## Polar metabolites in flag leaves of a stay-green bread wheat genotype under control temperature, day 7 (positive-mode LC-MS)

Stay-green wheat genotypes keep their leaves green and photosynthetically active for longer after flowering, delaying senescence. Flag leaves were taken at anthesis from a stay-green bread wheat line grown fully irrigated at 24 °C day and 18 °C night, at the 7-day point of a heat-stress experiment. Leaf extracts in methanol and aqueous ammonium acetate were run by reversed-phase LC-MS in positive ion mode.

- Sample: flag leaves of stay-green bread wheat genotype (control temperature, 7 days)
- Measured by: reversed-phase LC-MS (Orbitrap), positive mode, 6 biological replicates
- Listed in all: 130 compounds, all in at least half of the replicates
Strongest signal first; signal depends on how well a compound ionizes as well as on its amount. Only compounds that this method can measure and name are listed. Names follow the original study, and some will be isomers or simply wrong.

1. Betaine
2. Isoleucine
3. Leucine
4. Trigonelline
5. Phenylalanine
6. Arginine
7. Glutamine
8. Proline
9. Phosphocholine
10. Glycerophosphocholine
11. Serine
12. Threonine or Homoserine
13. 5-Hydroxymethylfurfural
14. Histidine
15. Asparagine
16. 2-Hydroxyphenylalanine
17. Tryptophan
18. Aspartic acid
19. Choline
20. Erythritol
21. Lysine
22. Phosphate
23. GABA
24. Glutathione disulfide
25. Allantoin
26. 4-Guanidinobutanoic acid
27. Spermidine
28. Carnitine
29. Hexose disaccharide
30. D-Malic acid
31. Isocitric acid
32. Alanine or Sarcosine
33. Spermine
34. Pyroglutamic acid
35. Glucosamine or Mannosamine
36. Methionine
37. Pipecolic acid
38. Glycerol
39. N-Acetylarginine
40. 4-Hydroxyphenylglycine
41. Nicotinamide
42. 2-Aminoadipic acid or N-Methylglutamic acid
43. Adenine
44. Imidazoleacetic acid
45. 5-Methylcytosine
46. 4-Coumaric acid
47. Methionine sulfoxide
48. Syringic acid
49. Quinic acid
50. Raffinose
51. Putrescine
52. Pantothenic acid
53. Ferulic acid
54. Cytosine
55. Agmatine sulfate
56. O-Acetylserine
57. Taurine
58. Guanine
59. DOPA
60. trans-Cinnamic acid
61. Pentitol
62. Phenethylamine
63. Nicotinic acid
64. Creatine
65. N-Acetylputrescine
66. Ribose
67. Anthranilic acid or 4-Aminobenzoic acid
68. Adenosine
69. Pyridoxal
70. Xanthurenic acid
71. CMP
72. Hexose
73. LL-2,6-Diaminoheptanedioic acid
74. Glycine
75. Homogentisic acid
76. N-alpha-Acetyllysine
77. Succinic acid
78. Homocysteine thiolactone
79. Serotonin
80. 5-Aminolevulinic acid
81. N-Formylkynurenine
82. Ornithine
83. Ascorbic acid
84. Camphor
85. Lactic acid
86. Pyridoxine
87. trans-Cinnamaldehyde
88. Leucylproline
89. Methylhistidine
90. Tyramine
91. Isocytosine
92. Indolepyruvic acid
93. S-Carboxymethylcysteine
94. Caffeic acid
95. 2-Aminophenol
96. 3-Amino-4-hydroxybenzoic acid
97. Glycylleucine
98. Riboflavin
99. Uric acid
100. 5-Hydroxytryptophan
101. Homocysteine
102. N6-Isopentenyladenine
103. Anthranilic acid
104. N-Acetylaspartic acid
105. Dopamine
106. 3-Methoxytyrosine
107. Tetrahydrothiophene 1-oxide
108. 3-Ureidopropionic acid
109. 3-Hydroxy-3-methylglutaric acid
110. Cyclic ADP-ribose
111. 3'-CMP
112. Citramalic acid
113. Kynurenine
114. gamma-Butyrobetaine
115. Deoxycarnitine
116. 3-Hydroxykynurenine
117. 3-Nitrotyrosine
118. Glucuronic acid or Glucuronolactone or Galacturonic acid [detected in 5 of 6]
119. Nicotinamide N-oxide
120. Phenylethanolamine
121. 5'-Deoxyadenosine
122. Uridine
123. Kynurenic acid
124. 5-Hydroxyindoleacetic acid
125. Thiamine
126. CAR 5:0
127. Hippuric acid
128. CAR 3:0
129. N-Acetylserotonin [detected in 5 of 6]
130. 6-Quinolinecarboxylic acid

Glycine betaine dominates. Other choline-derived compounds, phosphocholine and glycerophosphocholine, rank high alongside trigonelline and branched-chain amino acids. Names rest on mass and retention time only, so isomeric compounds may be confused.